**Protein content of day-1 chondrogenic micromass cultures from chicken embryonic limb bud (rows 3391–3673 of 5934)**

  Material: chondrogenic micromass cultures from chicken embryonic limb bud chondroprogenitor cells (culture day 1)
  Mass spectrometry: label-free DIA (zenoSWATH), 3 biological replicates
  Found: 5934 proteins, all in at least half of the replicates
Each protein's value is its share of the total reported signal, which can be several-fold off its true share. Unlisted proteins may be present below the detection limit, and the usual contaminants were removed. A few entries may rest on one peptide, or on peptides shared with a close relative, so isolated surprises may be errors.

| Symbol | Protein name | Share (ppm) | Found in |
| --- | --- | --- | --- |
| YPEL5 | Protein yippee-like | 27 | 3/3 |
| GMPPA | NTP_transferase domain-containing protein | 27 | 3/3 |
| COMMD4 | COMM domain-containing protein | 27 | 3/3 |
| HOMER3 | WH1 domain-containing protein | 27 | 3/3 |
| MAOB | Amine oxidase | 27 | 3/3 |
| PHF14 | Uncharacterized protein | 27 | 3/3 |
| UQCR11 | Uncharacterized protein | 27 | 3/3 |
| KDM3A | Lysine-specific demethylase 3A | 27 | 3/3 |
| SETD7 | Histone-lysine N-methyltransferase SETD7 | 27 | 3/3 |
| HSPA13 | Uncharacterized protein | 27 | 3/3 |
| HOXA10 | Homeobox domain-containing protein | 27 | 3/3 |
| MRGBP | Uncharacterized protein | 27 | 3/3 |
| SMURF1 | E3 ubiquitin-protein ligase | 27 | 3/3 |
| MITF | BHLH domain-containing protein | 27 | 3/3 |
| LOC107057175 | Nbl1_Borealin_N domain-containing protein | 27 | 3/3 |
| KIF3B | Kinesin-like protein | 27 | 3/3 |
| PGP | Glycerol-3-phosphate phosphatase | 27 | 3/3 |
| CCNB1 | Cyclin N-terminal domain-containing protein | 27 | 3/3 |
| A0A1D5PRQ1 | Pseudouridine synthase | 27 | 3/3 |
| O93419 | Collagen XVIII | 27 | 3/3 |
| SMC1A | Uncharacterized protein | 27 | 3/3 |
| C18H17orf75 | Uncharacterized protein | 27 | 3/3 |
| LRCH2 | Calponin-homology (CH) domain-containing protein | 27 | 3/3 |
| PITHD1 | PITH domain-containing protein | 27 | 3/3 |
| KIF1A | Uncharacterized protein | 27 | 3/3 |
| ADCY1 | Adenylate cyclase type 1 | 27 | 3/3 |
| LRRC8A | Pannexin_like domain-containing protein | 27 | 3/3 |
| CNEP1R1 | Nuclear envelope phosphatase-regulatory subunit 1 | 27 | 3/3 |
| TTC28 | TPR_REGION domain-containing protein | 27 | 3/3 |
| BCL9 | BCL9 domain-containing protein | 27 | 3/3 |
| VEZF1 | Uncharacterized protein | 27 | 3/3 |
| SRP68 | Signal recognition particle subunit SRP68 | 27 | 3/3 |
| LOC107049717 | Uncharacterized protein | 27 | 3/3 |
| C18H17orf62 | Essential for reactive oxygen species protein | 27 | 3/3 |
| A0A1D5PJP2 | Uncharacterized protein | 27 | 3/3 |
| DHRS11 | Dehydrogenase/reductase SDR family member 11 | 27 | 3/3 |
| HMOX1 | Heme oxygenase (biliverdin-producing) | 27 | 3/3 |
| FAAHL | Amidase domain-containing protein | 27 | 3/3 |
| PATL1 | PAT1 domain-containing protein | 27 | 3/3 |
| CNOT6 | Poly(A)-specific ribonuclease | 27 | 3/3 |
| NUFIP2 | Uncharacterized protein | 27 | 3/3 |
| CSTF2 | RRM domain-containing protein | 27 | 3/3 |
| ACSS3 | Propionate--CoA ligase | 27 | 3/3 |
| WDR11 | Uncharacterized protein | 27 | 3/3 |
| BIN1 | Uncharacterized protein | 27 | 3/3 |
| CELF2 | CUGBP Elav-like family member 2 | 27 | 3/3 |
| CORO7 | Coronin | 27 | 3/3 |
| A0A3Q2TY54 | PLD phosphodiesterase domain-containing protein | 27 | 3/3 |
| ARMT1 | Sugar phosphate phosphatase | 27 | 3/3 |
| FNBP1 | Uncharacterized protein | 27 | 3/3 |
| TCF12 | Transcription factor 12 | 27 | 3/3 |
| F1NIS2 | Transmembrane protein 119 | 27 | 3/3 |
| MOB2 | Uncharacterized protein | 26 | 3/3 |
| SOX8 | Transcription factor SOX-8 | 26 | 3/3 |
| WNK1 | Non-specific serine/threonine protein kinase | 26 | 3/3 |
| CDKN2AIP | Uncharacterized protein | 26 | 3/3 |
| SEPT12 | Septin | 26 | 3/3 |
| RCJMB04_31o6 | Sin3 histone deacetylase corepressor complex component SDS3 | 26 | 3/3 |
| DMRT3 | DM domain-containing protein | 26 | 3/3 |
| MIB2 | RING-type E3 ubiquitin transferase | 26 | 3/3 |
| ARFGEF1 | SEC7 domain-containing protein | 26 | 3/3 |
| COQ4 | Ubiquinone biosynthesis protein COQ4 homolog, mitochondrial | 26 | 3/3 |
| RNF170 | E3 ubiquitin-protein ligase RNF170 | 26 | 3/3 |
| PDCD2 | Dihydroxyacetone phosphate acyltransferase | 26 | 3/3 |
| SFXN5 | Sidoreflexin | 26 | 3/3 |
| TENM4 | Uncharacterized protein | 26 | 3/3 |
| LAMTOR1 | Late endosomal/lysosomal adaptor and MAPK and MTOR activator 1 | 26 | 3/3 |
| NMT2 | Glycylpeptide N-tetradecanoyltransferase | 26 | 3/3 |
| CCDC88B | Calponin-homology (CH) domain-containing protein | 26 | 3/3 |
| AGFG1 | Arf-GAP domain-containing protein | 26 | 3/3 |
| CCDC77 | Uncharacterized protein | 26 | 3/3 |
| FAM134C | RETREG1-3/ARL6IP-like N-terminal reticulon-homology domain-containing protein | 26 | 3/3 |
| A0A3Q2TV85 | MCM3AP_GANP domain-containing protein | 26 | 3/3 |
| A0A1D5PKY2 | Kinesin-like protein | 26 | 3/3 |
| CHCHD4 | CHCH domain-containing protein | 26 | 3/3 |
| RECQL | ATP-dependent DNA helicase | 26 | 3/3 |
| AMDHD2 | N-acetylglucosamine-6-phosphate deacetylase | 26 | 3/3 |
| DUS3L | tRNA-dihydrouridine(47) synthase | 26 | 3/3 |
| SCARB2 | Uncharacterized protein | 26 | 3/3 |
| TATDN1 | Uncharacterized protein | 26 | 3/3 |
| AVEN | Uncharacterized protein | 26 | 3/3 |
| NIPSNAP1 | NIPSNAP domain-containing protein | 26 | 3/3 |
| POC1A | WD_REPEATS_REGION domain-containing protein | 26 | 3/3 |
| akr | Aldo-keto reductase | 26 | 3/3 |
| URB1 | Uncharacterized protein | 26 | 3/3 |
| GR | Glucocorticoid receptor | 26 | 3/3 |
| ECSIT | Evolutionarily conserved signaling intermediate in Toll pathway, mitochondrial | 26 | 3/3 |
| MRRFP1 | RRF domain-containing protein | 26 | 3/3 |
| NAXD | ATP-dependent (S)-NAD(P)H-hydrate dehydratase | 26 | 3/3 |
| WDR33 | WD_REPEATS_REGION domain-containing protein | 26 | 3/3 |
| BBS7 | Bardet-Biedl syndrome 7 protein homolog | 26 | 3/3 |
| POU2F1 | POU domain protein | 26 | 3/3 |
| TPX2 | Uncharacterized protein | 26 | 3/3 |
| RMND5A | RING-type E3 ubiquitin transferase | 26 | 3/3 |
| RAB22A | Uncharacterized protein | 26 | 3/3 |
| LOC101748987 | F-BAR domain-containing protein | 26 | 3/3 |
| PHLDB2 | PH domain-containing protein | 26 | 3/3 |
| ACSS2 | Propionate--CoA ligase | 26 | 3/3 |
| TWISTNB | RPA43_OB domain-containing protein | 26 | 3/3 |
| LOC776273 | 1-phosphatidylinositol 4,5-bisphosphate phosphodiesterase gamma | 26 | 3/3 |
| WBP4 | WW domain-binding protein 4 | 26 | 3/3 |
| LOC107050229 | Glucosylceramidase | 26 | 3/3 |
| CAMLG | Calcium signal-modulating cyclophilin ligand | 26 | 3/3 |
| ARHGEF6 | Rho guanine nucleotide exchange factor 6 | 26 | 3/3 |
| SORT1 | VPS10 domain-containing protein | 26 | 3/3 |
| APIP | Methylthioribulose-1-phosphate dehydratase | 26 | 3/3 |
| ZBTB8OS | Protein archease | 26 | 3/3 |
| ERGIC2 | Uncharacterized protein | 26 | 3/3 |
| CLIC2 | Chloride intracellular channel protein | 26 | 3/3 |
| SEC61A2 | Plug_translocon domain-containing protein | 26 | 3/3 |
| MED16 | Mediator of RNA polymerase II transcription subunit 16 | 26 | 3/3 |
| GDPD1 | Glycerophosphodiester phosphodiesterase domain-containing protein 1 | 26 | 3/3 |
| NDUFAF3 | NADH dehydrogenase [ubiquinone] 1 alpha subcomplex assembly factor 3 | 26 | 3/3 |
| SNX17 | Sorting nexin-17 | 26 | 3/3 |
| TAOK1 | Protein kinase domain-containing protein | 26 | 3/3 |
| RCJMB04_4h22 | Protein kinase domain-containing protein | 26 | 3/3 |
| FAM20B | Fam20C domain-containing protein | 26 | 3/3 |
| SSBP3 | Single-stranded DNA-binding protein 3 | 26 | 3/3 |
| ERO1B | Uncharacterized protein | 26 | 3/3 |
| SNRNP27 | U4/U6.U5 small nuclear ribonucleoprotein 27 kDa protein | 26 | 3/3 |
| MYO1A | Unconventional myosin-Ia | 26 | 3/3 |
| PDK1 | Protein-serine/threonine kinase | 26 | 3/3 |
| COMP | Uncharacterized protein | 26 | 3/3 |
| FDX1 | Adrenodoxin, mitochondrial | 26 | 3/3 |
| PLEKHF2 | Pleckstrin homology domain-containing family F member 2 | 26 | 3/3 |
| TM9SF2L | Transmembrane 9 superfamily member | 26 | 3/3 |
| SH3KBP1 | Uncharacterized protein | 26 | 3/3 |
| UCK1 | Uridine-cytidine kinase | 26 | 3/3 |
| PHLDB1 | PH domain-containing protein | 26 | 3/3 |
| N101 | Fast myosin heavy chain HCII | 26 | 3/3 |
| TMEM65 | Uncharacterized protein | 26 | 3/3 |
| TRMT61A | tRNA (adenine(58)-N(1))-methyltransferase catalytic subunit TRMT61A | 26 | 3/3 |
| DDX31 | Uncharacterized protein | 26 | 3/3 |
| ATP6V0A1 | V-type proton ATPase subunit a | 26 | 3/3 |
| UNC45B | Protein unc-45 homolog B | 26 | 3/3 |
| USF-1 | BHLH domain-containing protein | 26 | 3/3 |
| RCJMB04_4l20 | t-SNARE coiled-coil homology domain-containing protein | 26 | 3/3 |
| ACP2 | Uncharacterized protein | 26 | 3/3 |
| TBC1D5 | Rab-GAP TBC domain-containing protein | 26 | 3/3 |
| DNAJB14 | J domain-containing protein | 26 | 3/3 |
| COG1 | Conserved oligomeric Golgi complex subunit 1 | 26 | 3/3 |
| IGSF3 | Uncharacterized protein | 26 | 3/3 |
| A0A3Q3ACI1 | Uncharacterized protein | 25 | 3/3 |
| C11H19orf12 | C19orf12 homolog | 25 | 3/3 |
| SLC12A9 | Uncharacterized protein | 25 | 3/3 |
| EPHA4 | Receptor protein-tyrosine kinase | 25 | 3/3 |
| ABHD10 | AB hydrolase-1 domain-containing protein | 25 | 3/3 |
| ANK2 | Uncharacterized protein | 25 | 3/3 |
| TOMM40L | Uncharacterized protein | 25 | 3/3 |
| PIK3C2B | Phosphatidylinositol-4-phosphate 3-kinase | 25 | 3/3 |
| DSE | Uncharacterized protein | 25 | 3/3 |
| NSUN5 | SAM_MT_RSMB_NOP domain-containing protein | 25 | 3/3 |
| CHPF | Hexosyltransferase | 25 | 3/3 |
| COMMD2 | COMM domain-containing protein | 25 | 3/3 |
| KDSR | Uncharacterized protein | 25 | 3/3 |
| cdk6 | Cyclin-dependent kinase | 25 | 3/3 |
| FAM213A | Peroxiredoxin-like 2 activated in M-CSF stimulated monocytes | 25 | 3/3 |
| INPP1 | Uncharacterized protein | 25 | 3/3 |
| PPP3CB | Serine/threonine-protein phosphatase | 25 | 3/3 |
| hyperion | Hyperion protein, 419 kD isoform | 25 | 3/3 |
| NUR2L | PDZ domain-containing protein | 25 | 3/3 |
| RAD51B | RECA_2 domain-containing protein | 25 | 3/3 |
| PYCRL | Pyrroline-5-carboxylate reductase | 25 | 3/3 |
| PXMP4 | Uncharacterized protein | 25 | 3/3 |
| ME1 | Malic enzyme | 25 | 3/3 |
| CLMN | Uncharacterized protein | 25 | 3/3 |
| RCJMB04_32p8 | Smg4_UPF3 domain-containing protein | 25 | 3/3 |
| TPMT | Thiopurine S-methyltransferase | 25 | 3/3 |
| RCJMB04_16o11 | Solute carrier family 25 member 32 | 25 | 3/3 |
| NARS2 | Asparagine--tRNA ligase | 25 | 3/3 |
| ECE-1 | Endothelin-converting enzyme 1 | 25 | 3/3 |
| TRIM33 | Tripartite motif containing 33 | 25 | 3/3 |
| TP53I11 | Tumor protein p53-inducible protein 11 | 25 | 3/3 |
| PBX1 | Homeobox domain-containing protein | 25 | 3/3 |
| PUS10 | tRNA pseudouridine(55) synthase | 25 | 3/3 |
| LSM14B | Uncharacterized protein | 25 | 3/3 |
| A0A1L1RPD3 | HAUS augmin like complex subunit 8 | 25 | 3/3 |
| COMMD1 | COMM domain-containing protein 1 | 25 | 3/3 |
| MNAT1 | CDK-activating kinase assembly factor MAT1 | 25 | 3/3 |
| NEDD4 | E3 ubiquitin-protein ligase | 25 | 3/3 |
| RCJMB04_3h16 | SR-related CTD associated factor 4 | 25 | 3/3 |
| PSMG3 | Uncharacterized protein | 25 | 3/3 |
| A0A1D5PDV7 | Uncharacterized protein | 25 | 3/3 |
| XYLB | Xylulose kinase | 25 | 3/3 |
| MAPK15 | Mitogen-activated protein kinase | 25 | 3/3 |
| IQSEC1 | SEC7 domain-containing protein | 25 | 3/3 |
| CACNA2D3 | VWFA domain-containing protein | 25 | 3/3 |
| IKBKAP | Elongator complex protein 1 | 25 | 3/3 |
| MFGE8 | Uncharacterized protein | 25 | 3/3 |
| ZNF622 | Zinc finger protein 622 | 25 | 3/3 |
| PRMT3 | Uncharacterized protein | 25 | 3/3 |
| TXNRD1 | Thioredoxin-disulfide reductase | 25 | 3/3 |
| A0A1D5PCK3 | ASPSCR1 tether for SLC2A4, UBX domain containing | 25 | 3/3 |
| CNP | 2',3'-cyclic-nucleotide 3'-phosphodiesterase | 25 | 3/3 |
| BPGM | Phosphoglycerate mutase | 25 | 3/3 |
| RCJMB04_8e2 | BHLH domain-containing protein | 25 | 3/3 |
| TBC1D22A | Rab-GAP TBC domain-containing protein | 25 | 3/3 |
| CDK19 | Protein kinase domain-containing protein | 25 | 3/3 |
| HAUS2 | Uncharacterized protein | 25 | 3/3 |
| USP19 | Uncharacterized protein | 25 | 3/3 |
| ZFHX3 | Uncharacterized protein | 25 | 3/3 |
| Nsl1/DC31 | Nsl1 protein | 25 | 3/3 |
| UNK | Uncharacterized protein | 25 | 3/3 |
| RCJMB04_23f9 | Vestigial like family member 4 | 25 | 3/3 |
| METAP2 | Methionine aminopeptidase 2 | 25 | 3/3 |
| PECR | Uncharacterized protein | 25 | 3/3 |
| REL | Transcription factor p65 | 25 | 3/3 |
| RBPMS | RRM domain-containing protein | 25 | 3/3 |
| ATAD2B | Bromo domain-containing protein | 25 | 3/3 |
| MED12 | Med12 domain-containing protein | 25 | 3/3 |
| NCKIPSD | SH3 domain-containing protein | 25 | 3/3 |
| SAMD4B | PI-PLC Y-box domain-containing protein | 25 | 3/3 |
| AGL | 4-alpha-glucanotransferase | 25 | 3/3 |
| VIPAS39 | Spermatogenesis-defective protein 39 homolog | 25 | 3/3 |
| PCDH18 | Uncharacterized protein | 25 | 3/3 |
| C4BPA | Uncharacterized protein | 25 | 3/3 |
| ASPG | Asparaginase | 25 | 3/3 |
| ZNF423 | Uncharacterized protein | 24 | 3/3 |
| HLCS | BPL/LPL catalytic domain-containing protein | 24 | 3/3 |
| TIMMDC1 | Uncharacterized protein | 24 | 3/3 |
| GABARAPL2 | Uncharacterized protein | 24 | 3/3 |
| VPS72 | Transcription factor-like 1 | 24 | 3/3 |
| TP53BP2 | Uncharacterized protein | 24 | 3/3 |
| MGRN1 | RING-type domain-containing protein | 24 | 3/3 |
| ZMYND11 | Uncharacterized protein | 24 | 3/3 |
| R4GH87 | Uncharacterized protein | 24 | 3/3 |
| PPFIBP1 | Uncharacterized protein | 24 | 3/3 |
| CBX8 | Chromo domain-containing protein | 24 | 3/3 |
| MINA | Bifunctional lysine-specific demethylase and histidyl-hydroxylase | 24 | 3/3 |
| ANKRD28 | ANK_REP_REGION domain-containing protein | 24 | 3/3 |
| RACGAP1 | Uncharacterized protein | 24 | 3/3 |
| SDAD1 | Protein SDA1 | 24 | 3/3 |
| DNAJC6 | Uncharacterized protein | 24 | 3/3 |
| MOB3A | Uncharacterized protein | 24 | 3/3 |
| MCUR1 | Uncharacterized protein | 24 | 3/3 |
| DCTN5 | Uncharacterized protein | 24 | 3/3 |
| TRAF7 | Uncharacterized protein | 24 | 3/3 |
| METTL7A | Methyltransf_11 domain-containing protein | 24 | 3/3 |
| ERC2 | Uncharacterized protein | 24 | 2/3 |
| FAM107B | Uncharacterized protein | 24 | 3/3 |
| COQ5 | 2-methoxy-6-polyprenyl-1,4-benzoquinol methylase, mitochondrial | 24 | 3/3 |
| A0A1D5P471 | Polyhomeotic homolog 2 | 24 | 3/3 |
| WDR44 | WD repeat-containing protein 44 | 24 | 3/3 |
| RCJMB04_6d9 | Actin-related protein 6 | 24 | 3/3 |
| GLB1L2 | Beta-galactosidase | 24 | 3/3 |
| RPAP1 | Uncharacterized protein | 24 | 3/3 |
| NOL8 | RRM domain-containing protein | 24 | 3/3 |
| GPC2 | Uncharacterized protein | 24 | 3/3 |
| TP53I3 | PKS_ER domain-containing protein | 24 | 3/3 |
| LTV1 | Protein LTV1 homolog | 24 | 3/3 |
| TIMELESS | TIMELESS domain-containing protein | 24 | 3/3 |
| RCJMB04_1f20 | Deacetylase sirtuin-type domain-containing protein | 24 | 3/3 |
| ARIH2 | RBR-type E3 ubiquitin transferase | 24 | 3/3 |
| USP48 | Ubiquitinyl hydrolase 1 | 24 | 3/3 |
| SRGAP1 | Uncharacterized protein | 24 | 3/3 |
| A0A3Q2UEF8 | Uncharacterized protein | 24 | 3/3 |
| SNAPIN | SNARE-associated protein Snapin | 24 | 3/3 |
| RCJMB04_24l18 | AAA domain-containing protein | 24 | 3/3 |
| GOLIM4 | Uncharacterized protein | 24 | 3/3 |
| RMDN3 | Uncharacterized protein | 24 | 3/3 |
| PCF11 | CID domain-containing protein | 24 | 3/3 |
| LDB2 | LIM domain-binding protein 2 | 24 | 3/3 |
| LPGAT1 | PlsC domain-containing protein | 24 | 3/3 |
| A0A3Q2TT45 | Uncharacterized protein | 24 | 3/3 |
| PARS2 | Prolyl-tRNA synthetase | 24 | 3/3 |
| CTTNBP2NL | CortBP2 domain-containing protein | 24 | 3/3 |
| ZNF830 | Coiled-coil domain-containing protein 16 | 24 | 3/3 |
| FAM91A1 | Uncharacterized protein | 24 | 3/3 |
| RPUSD4 | PseudoU_synth_2 domain-containing protein | 24 | 3/3 |
| TMEM165 | GDT1 family protein | 24 | 3/3 |
| GOLGA5 | Golgin subfamily A member 5 | 24 | 3/3 |
| ATP6V1G1 | V-type proton ATPase subunit G | 24 | 3/3 |
| NUP42 | Nucleoporin NUP42 | 24 | 3/3 |
| ZNF687 | Uncharacterized protein | 24 | 3/3 |
| FDXR | NADPH:adrenodoxin oxidoreductase, mitochondrial | 24 | 3/3 |
| SYNE2 | Uncharacterized protein | 24 | 3/3 |
| SIRT1 | Deacetylase sirtuin-type domain-containing protein | 24 | 3/3 |
| NSMAF | Uncharacterized protein | 24 | 3/3 |
| KIRREL | Kin of IRRE-like protein 1 | 24 | 3/3 |
| URB2 | Urb2 domain-containing protein | 24 | 3/3 |
| ZNF521 | Uncharacterized protein | 24 | 3/3 |
| F1P5H3 | SDE2 telomere maintenance homolog | 24 | 3/3 |
| RCJMB04_16b6 | Protein TSSC4 | 24 | 3/3 |